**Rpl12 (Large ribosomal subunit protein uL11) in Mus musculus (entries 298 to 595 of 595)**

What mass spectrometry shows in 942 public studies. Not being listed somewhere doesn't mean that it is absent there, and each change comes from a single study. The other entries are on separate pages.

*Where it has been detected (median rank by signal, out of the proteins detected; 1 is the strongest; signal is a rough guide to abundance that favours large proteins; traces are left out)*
• superior mesenteric artery  rank 520 of 2400 (1 study)
• cerebellum  rank 640 of 3600 (11 studies, middle half 460 to 660)
• spinal cord  rank 610 of 3300 (5 studies, 210 to 960)
• frontal cortex  rank 710 of 4200 (3 studies, 600 to 760)
• sciatic nerve  rank 810 of 5500 (6 studies, 390 to 1500)
• ML-1 cells  rank 910 of 7000 (1 study)
• intestinal smooth muscle  rank 340 of 960 (1 study)
• olfactory bulb  rank 660 of 3600 (3 studies, 370 to 1100)
• circle of Willis  rank 700 of 4000 (1 study)
• hippocampal slice culture  rank 470 of 1800 (1 study)
• liver endothelial cells  rank 720 of 4100 (1 study)
• abscess interface (Mus musculus with Staphylococcus aureus)  rank 530 of 2200 (1 study)
• 4-cell embryo  rank 470 of 1700 (4 studies, 310 to 670)
• ventral tegmental area  rank 640 of 3200 (1 study)
• 2-cell embryo  rank 490 of 1800 (2 studies, 380 to 610)
• heart  rank 670 of 3400 (36 studies, middle half 490 to 870)
• hippocampus  rank 760 of 4200 (43 studies, middle half 610 to 1100)
• kidney (Mus musculus with Mouse kidney parvovirus)  rank 530 of 2100 (1 study)
• muscle-tendon junction  rank 680 of 3400 (1 study)
• visceral adipose tissue  rank 940 of 6300 (2 studies, 250 to 1600)
• ear dermis  rank 530 of 2000 (1 study)
• cone photoreceptors  rank 400 of 1100 (1 study)
• lens fiber cells  rank 570 of 2300 (1 study)
• flexor digitorum brevis muscle  rank 490 of 1700 (1 study)
• aorta  rank 630 of 2800 (6 studies, 440 to 900)
• sperm  rank 790 of 4200 (3 studies, 770 to 880)
• kidney abscess (Mus musculus with Staphylococcus aureus)  rank 560 of 2100 (1 study)
• cardiomyocytes  rank 520 of 1800 (3 studies, 440 to 1000)
• lacrimal gland  rank 470 of 1500 (1 study)
• podocytes  rank 910 of 5500 (2 studies, 300 to 1500)
• muscle  rank 730 of 3500 (3 studies, 550 to 830)
• cultured hippocampal neurons  rank 820 of 4400 (1 study)
• aortic arch  rank 550 of 1900 (2 studies, 320 to 780)
• LLC cells  rank 930 of 5500 (1 study)
• amniotic fluid  rank 290 of 530 (1 study)
• gonadal white adipose tissue  rank 410 of 1000 (1 study)
• cortex  rank 650 of 2500 (5 studies, 300 to 2200)
• brain  rank 890 of 4700 (44 studies, middle half 630 to 1200)
• periodontal ligament  rank 290 of 500 (1 study)
• back skin dermis  rank 570 of 1900 (1 study)
• cardiac endothelial cells  rank 610 of 2100 (1 study)
• kidney cortex  rank 550 of 1700 (2 studies, 520 to 580)
• heart left ventricle  rank 670 of 2500 (8 studies, middle half 490 to 710)
• alveolar type 2 cells  rank 840 of 3700 (1 study)
• blood plasma  rank 670 of 2400 (1 study)
• striatum  rank 940 of 4700 (11 studies, middle half 780 to 1200)
• ventral mesencephalon  rank 540 of 1500 (1 study)
• medial forebrain bundle  rank 550 of 1500 (1 study)
• cornea  rank 460 of 1000 (2 studies, 210 to 700)
• small intestine  rank 1100 of 6000 (2 studies, 490 to 1700)
• heart infarct border zone  rank 790 of 2900 (1 study)
• mixed forebrain culture  rank 850 of 3300 (1 study)
• B16 cells  rank 1100 of 5600 (1 study)
• ascites  rank 580 of 1500 (2 studies, 330 to 820)
• rod photoreceptors  rank 520 of 1100 (1 study)
• thalamus  rank 1200 of 5200 (2 studies, 560 to 1700)
• motor cortex  rank 740 of 2100 (1 study)
• caudate putamen  rank 640 of 1500 (1 study)
• kidney tubules  rank 1400 of 6100 (2 studies, 960 to 1800)
• bronchoalveolar lavage fluid  rank 770 of 1900 (2 studies, 580 to 960)
• cortical thymic epithelial cells  rank 1000 of 2900 (1 study)
• cortico-hippocampal neurons  rank 1100 of 3800 (1 study)
• diaphragm  rank 1500 of 6100 (1 study)
• corpus callosum  rank 1400 of 5100 (2 studies, 1200 to 1500)
• trachea  rank 700 of 1300 (1 study)
• nucleus accumbens  rank 850 of 1700 (4 studies, 540 to 2300)
• urine  rank 990 of 2000 (1 study)
• cerebrospinal fluid  rank 1300 of 2500 (2 studies, 1200 to 1500)
• colon (Mus musculus with Citrobacter rodentium)  rank 2200 of 4700 (1 study)
• nucleus pulposus  rank 2100 of 4300 (1 study)

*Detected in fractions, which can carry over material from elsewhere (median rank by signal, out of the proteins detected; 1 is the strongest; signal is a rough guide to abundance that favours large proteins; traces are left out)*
• neocortex, 80S ribosomes  rank 34 of 2200 (1 study)
• frontal cortex, synaptosomes  rank 41 of 3000 (1 study)
• MC3T3-E1 cells, matrix vesicles  rank 33 of 1600 (1 study)
• hepatic stellate cells, cytosol  rank 47 of 3100 (1 study)
• liver, nuclear extract  rank 71 of 6500 (1 study)
• bone marrow, cytoplasm  rank 79 of 7300 (1 study)
• small intestinal epithelial cells, cytosol  rank 66 of 4900 (1 study)
• neocortex, polysomes  rank 43 of 2000 (1 study)
• C2C12 cells, cytoplasm  rank 83 of 6900 (1 study)
• mesothelial cells, cytosol  rank 70 of 4200 (1 study)
• B16-F10 cells, protein aggregates  rank 43 of 1400 (1 study)
• pluripotent stem cells, chromatin  rank 90 of 5600 (1 study)
• GT1-7 cells, mitochondria  rank 75 of 3400 (1 study)
• embryonic stem cells, cytosol  rank 84 of 3300 (1 study)
• mesothelial cells, membranes  rank 120 of 6000 (1 study)
• GT1-7 cells, light organelle pellet  rank 89 of 3500 (1 study)
• embryonic stem cells, mitotic chromosomes  rank 84 of 3100 (1 study)
• liver, extracellular vesicles  rank 57 of 1400 (1 study)
• pachytene/diplotene/diakinesis spermatocytes, chromatin  rank 72 of 2000 (1 study)
• J774 macrophages, light membranes  rank 92 of 3100 (1 study)
• small intestinal epithelial cells, membranes  rank 130 of 6400 (1 study)
• C2C12 cells, nucleus  rank 130 of 5800 (1 study)
• kidney, nuclear extract  rank 150 of 7200 (1 study)
• brain, extracellular vesicles  rank 84 of 2300 (2 studies, 46 to 120)
• stem cells, chromatin  rank 120 of 4300 (1 study)
• embryonic stem cells, ribosome-associated proteins  rank 51 of 730 (1 study)
• embryonic stem cells, acid-extracted histones  rank 67 of 1200 (1 study)
• adipocytes, extracellular vesicles  rank 83 of 1800 (1 study)
• gonadal white adipocytes, culture medium  rank 170 of 6900 (1 study)
• leptotene/zygotene spermatocytes, chromatin  rank 84 of 1700 (1 study)
• brain microvessels, microvascular fragments  rank 200 of 9100 (1 study)
• lung, nuclear extract  rank 200 of 7400 (1 study)
• retina, membranes  rank 150 of 4200 (1 study)
• embryonic stem cells, ribosome pellet  rank 66 of 730 (1 study)
• hepatic stellate cells, membranes  rank 160 of 3900 (1 study)
• Neuro-2a cells, soluble fraction  rank 93 of 1300 (1 study)
• iKras PDAC cells, OOPS organic phase  rank 140 of 2600 (1 study)
• brown adipocytes, mitochondria  rank 150 of 3200 (1 study)
• pancreatic cancer cell lines, culture medium  rank 69 of 650 (1 study)
• bone marrow, membranes  rank 260 of 8500 (1 study)
• splenic dendritic cells, intracellular compartment  rank 110 of 1500 (1 study)
• embryonic tissues, ribosomes  rank 70 of 570 (1 study)
• liver, ribosomes  rank 49 of 280 (1 study)
• cortical neurons, membranes  rank 140 of 1900 (1 study)
• embryonic stem cells, nucleus  rank 210 of 4200 (3 studies, 110 to 250)
• MC38 cells, culture medium  rank 140 of 1800 (1 study)
• thymus, ribosomes  rank 51 of 230 (1 study)
• cerebral cortex, cytosol  rank 310 of 8200 (1 study)
• embryonic fibroblasts, culture medium  rank 170 of 2300 (2 studies, 97 to 240)
• kidney, ribosomes  rank 64 of 310 (1 study)
• macrophages, ribosomes  rank 140 of 1400 (1 study)
• cortical neuron soma, soma  rank 280 of 5800 (1 study)
• placenta, extracellular vesicles  rank 130 of 1200 (1 study)
• forebrain, ribosome-enriched fraction  rank 76 of 400 (1 study)
• E0771 LM2 cells, plasma membrane  rank 220 of 3300 (1 study)
• liver, cytoplasm  rank 310 of 6600 (1 study)
• fibroblasts, culture medium  rank 170 of 1900 (2 studies, 120 to 230)
• testis, 80S ribosomes  rank 150 of 1400 (1 study)
• inferior colliculus, synaptosome-enriched P2 fraction  rank 280 of 4700 (1 study)
• cytotoxic T cells, culture medium  rank 130 of 1000 (1 study)
• dental epithelium, nucleus  rank 180 of 2000 (1 study)
• liver, membranes  rank 240 of 3500 (1 study)
• cancer-associated fibroblasts, culture medium  rank 240 of 3400 (1 study)
• brain, ribosomes  rank 79 of 340 (1 study)
• embryonic fibroblasts, chromatin gradient fraction 5  rank 110 of 570 (1 study)
• Engelbreth-Holm-Swarm sarcoma, extracellular matrix  rank 180 of 1600 (1 study)
• bone marrow neutrophils, neutrophil extracellular traps (Mus musculus with SFTS virus)  rank 290 of 4200 (1 study)
• heart, decellularized extracellular matrix  rank 230 of 2600 (1 study)
• pancreas, extracellular matrix-enriched fraction  rank 160 of 1200 (1 study)
• 9091 pancreatic cancer cells, culture medium  rank 250 of 2700 (1 study)
• Neuro-2a cells, insoluble fraction  rank 140 of 800 (1 study)
• hippocampus, cytosol  rank 430 of 7800 (1 study)
• liver, mitochondria  rank 220 of 2100 (6 studies, 130 to 350)
• bone marrow neutrophils, neutrophil extracellular traps  rank 340 of 4600 (1 study)
• embryonic fibroblasts, membranes  rank 310 of 3700 (1 study)
• embryonic stem cells, chromatin  rank 310 of 3500 (5 studies, 180 to 910)
• brain, pericentric heterochromatin  rank 280 of 2800 (1 study)
• MIN6 cells, extracellular vesicles  rank 170 of 1100 (1 study)
• cortical cultures, culture medium  rank 260 of 2500 (1 study)
• SCLC cells, extracellular vesicles  rank 260 of 2300 (1 study)
• RAW264.7 cells, phagosomes  rank 280 of 2800 (1 study)
• cortical cultures, culture medium (Mus musculus with Human alphaherpesvirus 1)  rank 280 of 2600 (1 study)
• C2C12 myotubes, culture medium  rank 200 of 1200 (1 study)
• embryonic fibroblasts, chromatin gradient fraction 4  rank 250 of 1900 (1 study)
• bone marrow-derived dendritic cells, phagosomes  rank 280 of 2300 (1 study)
• bone marrow c-Kit+ cells, culture medium  rank 190 of 1000 (1 study)
• bone marrow-derived macrophages, culture medium  rank 210 of 1200 (1 study)
• T-cell blasts, T-cell immunological synaptosomes  rank 350 of 3300 (1 study)
• hepatocytes, culture medium  rank 240 of 1400 (1 study)
• liver, pericentric heterochromatin  rank 300 of 2100 (1 study)
• skeletal muscle, insoluble fraction  rank 270 of 1800 (1 study)
• small intestine, extracellular vesicles  rank 200 of 900 (1 study)
• 8661 pancreatic cancer cells, culture medium  rank 340 of 2600 (1 study)
• liver, post-nuclear supernatant  rank 410 of 3800 (1 study)
• pancreatic cancer cells, culture medium  rank 350 of 2800 (1 study)
• COPI vesicles  rank 160 of 560 (1 study)
• striatum, synaptic membranes  rank 370 of 3000 (1 study)
• liver, nucleus  rank 360 of 2800 (1 study)
• retina photoreceptor segments, photoreceptor segments  rank 380 of 3000 (1 study)
• RAW264.7 cells, culture medium  rank 180 of 680 (1 study)
• pancreas, soluble fraction  rank 450 of 4000 (1 study)
• brain endothelial cells, culture medium  rank 320 of 2000 (1 study)
• cytotoxic T cells, extracellular vesicles  rank 240 of 1100 (2 studies, 170 to 310)
• astrocytes, culture medium  rank 450 of 3400 (1 study)
• brain, nucleus  rank 420 of 3100 (1 study)
• blood plasma, extracellular vesicles  rank 300 of 1500 (1 study)
• embryonic fibroblasts, chromatin gradient fraction 3  rank 250 of 990 (1 study)
• bone marrow-derived macrophages, phagosomes  rank 370 of 2100 (1 study)
• embryonic stem cells, nuclear extract  rank 470 of 3200 (2 studies, 440 to 490)
• induced regulatory T cells, cell surface  rank 400 of 2400 (1 study)
• MH-S cells, extracellular vesicles  rank 540 of 4300 (1 study)
• primary hepatocytes, culture medium  rank 440 of 2900 (1 study)
• splenic dendritic cells, plasma membrane  rank 310 of 1400 (1 study)
• Tm1 cells, culture medium  rank 260 of 940 (1 study)
• brain endothelial cells, extracellular vesicles  rank 620 of 4900 (1 study)
• hippocampus, autophagic vesicles  rank 390 of 1800 (1 study)
• cerebral cortex, synaptosomes  rank 820 of 8100 (1 study)
• intestinal organoids, mitochondria  rank 480 of 2700 (1 study)
• embryonic fibroblasts, cytoplasm  rank 410 of 2000 (1 study)
• 4T1 cells, extracellular vesicles  rank 310 of 1100 (1 study)
• brown adipose tissue, mitochondria  rank 610 of 4300 (1 study)
• spinal cord, insoluble fraction  rank 580 of 3800 (1 study)
• TKE2 cells, extracellular vesicles  rank 320 of 1200 (1 study)
• forebrain excitatory neurons, nucleus  rank 450 of 2100 (1 study)
• heart left ventricle, soluble fraction  rank 600 of 3800 (1 study)
• cerebellum, synaptic membranes  rank 560 of 3000 (1 study)
• embryonic fibroblasts, chromatin gradient fraction 2  rank 460 of 1900 (1 study)
• heart, mitochondria  rank 460 of 1900 (2 studies, 430 to 490)
• hippocampus, synaptosomes  rank 680 of 4000 (4 studies, 420 to 1100)
• tail tendon, soluble fraction  rank 540 of 2600 (1 study)
• prefrontal cortex, synaptic membranes  rank 600 of 3100 (1 study)
• iKras PDAC cells, RNA-bound proteins (OOPS interface)  rank 630 of 2600 (1 study)
• primary hepatocytes, insoluble fraction  rank 600 of 2200 (1 study)
• skeletal muscle, soluble fraction  rank 720 of 3100 (1 study)
• hippocampus, synaptic membranes  rank 750 of 2900 (1 study)
• retina outer nuclear layer, outer nuclear layer  rank 780 of 3200 (1 study)
• heart, membranes  rank 860 of 3800 (2 studies, 310 to 1400)
• brain and spinal cord, myelin  rank 970 of 4400 (1 study)
• lung, extracellular vesicles  rank 760 of 2600 (1 study)
• T-cell blasts, exosomes  rank 840 of 3100 (1 study)
• brain, synaptoneurosomes  rank 1100 of 4300 (1 study)
• epiblast stem cells, chromatin  rank 1000 of 4000 (1 study)
• striatum, synaptosomes  rank 1600 of 7800 (1 study)
• early differentiated embryonic stem cells, chromatin  rank 1200 of 4200 (1 study)

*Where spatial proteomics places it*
• ribosome  kidney, liver, tibialis anterior muscle

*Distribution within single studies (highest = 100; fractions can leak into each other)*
• blastocyst 100, morula 63, germinal vesicle oocytes 24, metaphase II oocytes 21, down to 2-cell embryo 12
• liver 100, kidney 49, brain 31
• intestinal crypt (Paneth cell-enriched) 100, intestinal villus 52, intestinal smooth muscle 37
• thymus 100, spleen 92, lung 35, kidney 19
• blastocyst 100, morula 56, 8-cell embryo 36, late 1-cell embryo 24, down to late 2-cell embryo 18
• liver 100, kidney 52, brain 30
• bone marrow 100, liver 86, spleen 84, stomach 65, down to small intestine 6
• paw skin 100, dorsal root ganglion 94, dorsal spinal cord 28, sciatic nerve 17
• retina 100, cone photoreceptors 58, rod photoreceptors 46
• fractions of 4T1 cells: 2800 g pellet 100, large extracellular vesicles 56, small extracellular vesicles 34, blebbisomes 14, down to motile vesicles 1

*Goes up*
• mouse oocytes and preimplantation embryos; 8-cell embryo vs 4-cell embryo: 1.9-fold (n=3)
• aorta segments of adult male Apoe-/- mice; angiotensin II infusion vs saline: 1.8-fold (n=48)
• aorta segments of adult male Ldlr-/- mice; angiotensin II infusion vs saline: 1.8-fold (n=48)
• primary B cells from mouse lymph nodes, activated in culture; LPS + IL-4 stimulation vs naive: 2-fold (n=3)
• primary B cells from mouse lymph nodes; activated vs naive: 2.9-fold (n=3)
• CD19+ B cells sorted from lymph nodes of adult C57BL/6 mice; LPS and IL-4 (24 h) vs naive: 2.3-fold (n=3)
• B cells purified from lymph nodes of adult C57BL/6 mice; anti-CD40 (40 h) vs naive: 1.8-fold (n=3)
• B cells purified from lymph nodes of adult C57BL/6 mice; anti-CD40 + IL-4 (40 h) vs naive: 1.7-fold (n=3)
• B cells purified from lymph nodes of adult C57BL/6 mice; anti-IgM (40 h) vs naive: 2.7-fold (n=3)
• B cells purified from lymph nodes of adult C57BL/6 mice; anti-IgM + anti-CD40 (40 h) vs naive: 2.7-fold (n=3); this study has 2 more such comparisons
• blastocysts from C57BL/6J female x PWK/PhJ male mice, cultured in vitro from 8-cell embryos vs full-grown oocytes of C57BL/6J female mice; blastocyst vs full-grown oocyte: 4.7-fold (n=2)
• flow-sorted bone marrow neutrophils of adult mice; Candida albicans infection (5 days) vs PBS injection: 1.9-fold (n=3)
• crude mitochondrial fraction from brown adipose tissue of adult mice; cold (6 °C) for 7 days vs thermoneutrality (30 °C): 1.6-fold (n=3)
• cochleae of male BALB/c mice vs cochleae of adult male BALB/c mice; neonatal vs normal-hearing adult: 1.7-fold (n=3)
• corpus callosum of mice; lysolecithin lesion at 7 dpi vs no injection: 2.8-fold (n=4)
• corpus callosum of mice; lysolecithin lesion at 14 dpi vs no injection: 2-fold (n=5)
• ribosome-associated proteins enriched by RAPIDASH from mouse E14 embryonic stem cells vs ribosome-containing sucrose cushion pellet from mouse E14 embryonic stem cells; RAPIDASH eluate vs sucrose cushion pellet: 1.3-fold (n=3)
• heart tissue of mice; heterozygous Chchd10 mutant knock-in vs wild type: 1.6-fold (n=4)
• mitochondria isolated from liver of adult C3H/HeJ mice; DEN-induced tumor vs saline-treated liver: 1.5-fold (n=8)
• mitochondria isolated from liver of adult C3H/HeJ mice; DEN-induced tumor vs nontumor tissue of DEN-treated mice: 1.7-fold (n=9)
• liver of BALB/c nude mice; SEKI melanoma xenograft cachexia vs tumour-free controls, females: 1.3-fold (n=2)
• liver of LAP-tTA/tetO-MYC mice; MYC-driven hepatocellular carcinoma (MYC on) vs normal liver (MYC off): 2.2-fold (n=9)
• mouse oocytes and pre-implantation embryos, zona pellucida removed; morula vs 8-cell embryo: 3.8-fold (n=2)
• mouse oocytes and preimplantation embryos; morula vs 8-cell embryo: 1.5-fold (n=3)
• naive CD4+ T cells purified from spleens of mice; 24 h activation with anti-CD3/CD28 vs resting, young mice: 1.9-fold (n=3)
• flow-sorted splenic CD4+ T cells from Plasmodium chabaudi-infected mice at day 6 of infection; activated (CD11a-positive) vs control (CD11a-negative) CD4+ T cells, in P2rx7 knockout mice: 1.6-fold (n=3)

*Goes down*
• adipocyte-derived extracellular vesicles from epididymal white adipose tissue of male C57BL/6J mice, isolated by ultracentrifugation; obese vs lean mice, ultracentrifugation-isolated AdEVs: 2-fold (n=4)
• conditioned medium (secretome) of cultured wild-type mouse bone marrow-derived macrophages; M1 polarisation vs M0, wild-type macrophages: 1.8-fold (n=4)
• brain of C57BL/6J mice; 4 weeks vs 1 week of age: 1.8-fold (n=9)
• EpCAM+ colonic epithelial cells sorted from distal colon of C57BL/6 mice; wild-type C. rodentium-attached cells (6 dpi) vs uninfected: 1.7-fold (n=3)
• EpCAM+ colonic epithelial cells sorted from distal colon of C57BL/6 mice; CRM12 C. rodentium-attached cells (6 dpi) vs uninfected: 2-fold (n=3)
• EpCAM+ colonic epithelial cells sorted from distal colon of C57BL/6 mice; C. rodentium-attached vs non-attached cells, wild-type infection at 6 dpi: 1.6-fold (n=3)
• EpCAM+ colonic epithelial cells sorted from distal colon of C57BL/6 mice; C. rodentium-attached vs non-attached cells, CRM12 infection at 6 dpi: 2.3-fold (n=3)
• cultured mouse cells with mutant ZNG1 vs cultured mouse cells with wild-type ZNG1; ZNG1 mutant vs wild type, both with Beng50: 1.8-fold (n=4)
• neutrophils differentiated from mouse Hoxb8 cells for 4 days vs mouse Hoxb8 cell-derived progenitors, before differentiation; day 4 neutrophils vs day 0 progenitors, control cells: 3.4-fold (n=3)
• inguinal white adipose tissue of adult male C57BL/6J mice; high-fat diet-induced obesity vs chow-fed control: 2.1-fold (n=5)
• whole lenses of postnatal day 30 C57BL/6J mice vs whole lenses of postnatal day 1 C57BL/6J mice; postnatal day 30 vs postnatal day 1, wild type: 1.5-fold (n=3)
• livers of 5-week-old HyD-LIR flox/flox mice; hepatocyte-specific HyD-LIR-Venus expression (Alb-Cre) vs HyD-LIR flox/flox control without Cre: 1.6-fold
• cytoplasmic fraction of livers from 3-month-old C57BL/6 mice; hepatocyte-specific Atg7 knockout vs control: 1.5-fold
• matrix vesicles isolated from extracellular matrix of MC3T3-E1 mouse osteoblast cultures; day 21 vs day 7 of osteogenic differentiation: 10-fold (n=3)
• mouse MH22a hepatoma cells; tirapazamine-resistant subline (kept in 5 µM tirapazamine) vs parental line: 1.3-fold (n=3)
• sciatic nerve of C57BL/6J mice; 14-week-old vs 4-week-old females: 1.6-fold (n=3)
• tibialis anterior skeletal muscle of adult mice; p300/CBP double knockout (day 5) vs wild type: 1.3-fold (n=3)

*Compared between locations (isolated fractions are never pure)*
• extracellular vesicles from mouse 4T1 breast cancer cells; MoVes vs small EVs: 20-fold lower (n=3)
• extracellular vesicles from mouse 4T1 breast cancer cells; MoVes vs large EVs: 43-fold lower (n=3)
• Mus musculus; brain capillary fraction vs whole brain lysate: 1.7-fold higher (n=4)
• Mus musculus; isolated brain endothelial cells vs full brain tissue: 1.9-fold higher (n=4)
• Mus musculus; dorsal spinal cord vs dorsal root ganglia: 3.3-fold lower (n=6)
• laser-capture microdissected regions of mouse small intestine; crypt region (Paneth cell-enriched) vs villi: 1.8-fold higher (n=3)
• laser-capture microdissected regions of mouse small intestine; crypt region (Paneth cell-enriched) vs smooth muscle: 2.9-fold higher (n=3)
• Mus musculus; kidney vs brain: 1.6-fold higher (n=2)
• Mus musculus; kidney vs brain: 1.7-fold higher (n=2)
• Mus musculus nuclear extract; kidney vs liver, ZT4: 2-fold lower (n=3)
• Mus musculus nuclear extract; kidney vs liver, ZT7: 2.7-fold lower (n=3)
• Mus musculus nuclear extract; kidney vs liver, ZT10: 2.2-fold lower (n=3)
• Mus musculus; liver vs brain: 3.3-fold higher (n=2)
• Mus musculus; lung vs kidney: 1.5-fold higher (n=3)
• Mus musculus nuclear extract; lung vs liver, ZT7: 3.6-fold lower (n=3)
• Mus musculus nuclear extract; lung vs liver, ZT10: 2.5-fold lower (n=3)
• mouse neural stem cells; nucleus vs cytosol: 1.8-fold lower (n=4)
• Mus musculus; outer nuclear layer vs photoreceptor segments, in control mice: 2.8-fold lower (n=6)
• Mus musculus T-cell blasts; TIS vs parental cell lysate: 2.2-fold lower (n=3)
• Mus musculus T-cell blasts; exosomes vs parental cell lysate: 5.3-fold lower (n=3)
• Mus musculus T-cell blasts; TIS vs parental cell lysate: 3-fold lower (n=3)
• Mus musculus T-cell blasts; exosomes vs parental cell lysate: 1.8-fold lower (n=3)

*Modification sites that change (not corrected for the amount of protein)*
• S126 phosphorylation (P35979): quiescent primary lung fibroblasts from mice, grown to confluence in culture; 32 °C vs 37 °C, both in 350 mOsm/l medium: 1.7-fold lower (n=2)
• S38 phosphorylation (P35979): mouse 3T3-L1 adipocytes differentiated in culture; TNF vs untreated, both insulin-stimulated: 4.3-fold higher (n=4)
• S38 phosphorylation (P35979): mouse 3T3-L1 adipocytes differentiated in culture; TNF vs untreated, both unstimulated: 4.4-fold higher (n=4)
• S38 phosphorylation (P35979): mouse Ba/F3 pro-B cells expressing JAK2; EPO vs untreated, wild-type JAK2: 1.9-fold higher (n=4)
• S38 phosphorylation (P35979): mouse Ba/F3 pro-B cells expressing JAK2; ruxolitinib and EPO vs EPO alone, wild-type JAK2: 2.3-fold lower (n=4)
• S38 phosphorylation (P35979): mouse NIH3T3 cell clones stably expressing human Erk1; day 3 vs day 1 after plating, wild-type Erk1: 3.1-fold lower (n=3)
• T128 phosphorylation (P35979): quiescent primary lung fibroblasts from mice, grown to confluence in culture; 32 °C vs 37 °C, both in 350 mOsm/l medium: 1.9-fold lower (n=2)